Equus caballus F6XA04 (14-3-3 protein epsilon)

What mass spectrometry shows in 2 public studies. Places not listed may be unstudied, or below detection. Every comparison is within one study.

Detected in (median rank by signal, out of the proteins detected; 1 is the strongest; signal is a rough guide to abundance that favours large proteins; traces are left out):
seminal plasma [#160 of 550 (1 study)]
yolk sac fluid [#190 of 660 (1 study)]
uterine fluid [#240 of 360 (1 study)]